HISN1B – ATP phosphoribosyltransferase 2, chloroplastic, Arabidopsis thaliana

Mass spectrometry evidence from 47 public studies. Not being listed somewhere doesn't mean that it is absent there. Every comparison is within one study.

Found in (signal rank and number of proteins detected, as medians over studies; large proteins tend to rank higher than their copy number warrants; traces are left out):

- shoot — rank 910 of 4400 (5 studies, 850 to 2000)
- leaf — rank 880 of 2700 (12 studies, middle half 810 to 1100)
- seed — rank 1600 of 7800 (1 study)
- seedling — rank 1200 of 4300 (15 studies, middle half 1200 to 1600)
- rosette — rank 1200 of 3100 (4 studies, 300 to 2000)
- seedling (Arabidopsis thaliana with Actinacidiphila bryophytorum) — rank 1100 of 2400 (1 study)
- whole plant — rank 1500 of 4600 (5 studies, 850 to 3700)
- seedling (Arabidopsis thaliana with Actinacidiphila cocklensis) — rank 1100 of 2400 (1 study)
- dry seed — rank 1800 of 2800 (1 study)
- root — rank 2500 of 4800 (3 studies, 1100 to 3600)
- leaf epidermis (Arabidopsis thaliana with Fusarium graminearum) — rank 2300 of 3600 (1 study)
- mature pollen — rank 2600 of 3700 (1 study)

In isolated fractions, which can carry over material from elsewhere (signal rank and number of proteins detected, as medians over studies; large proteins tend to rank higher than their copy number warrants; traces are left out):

- leaf, ammonium sulfate fraction — rank 320 of 1300 (1 study)
- cell suspension culture, soluble fraction — rank 1500 of 6000 (1 study)
- seed, monosomes — rank 1500 of 5900 (1 study)
- seed, polysomes — rank 1600 of 6400 (1 study)

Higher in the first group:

- light-grown vs dark-grown — Arabidopsis thaliana cell suspension cultures — 1.7-fold (n=4)

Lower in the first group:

- pNHP1 line vs wild type — leaves of 28-day-old Arabidopsis thaliana plants — 1.5-fold (n=3)
- pNHP2 line vs wild type — leaves of 28-day-old Arabidopsis thaliana plants — 1.5-fold (n=3)
- lincomycin vs untreated, in gun1-102 mutant — 6-day-old Arabidopsis thaliana gun1-102 mutant seedlings — 2.1-fold (n=3)